# Peroxisomal carnitine O-octanoyltransferase (CROT) in Bos taurus [O19094]

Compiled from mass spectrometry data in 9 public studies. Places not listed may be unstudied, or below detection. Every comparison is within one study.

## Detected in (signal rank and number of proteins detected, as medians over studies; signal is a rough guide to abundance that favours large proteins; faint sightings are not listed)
  liver; rank 110 of 720 (1 study)
  oocytes; rank 230 of 840 (1 study)
  4-6 cell embryo; rank 360 of 1600 (1 study)
  rumen wall; rank 230 of 560 (1 study)
  submandibular gland; rank 560 of 3100 (1 study)
  embryo; rank 640 of 1700 (1 study)
  granulosa cells; rank 1300 of 4100 (1 study)
  8-12 cell embryo; rank 950 of 1600 (1 study)
  testis; rank 1600 of 4400 (1 study)
  kidney; rank 2200 of 5200 (1 study)
  myoblasts; rank 3100 of 4800 (1 study)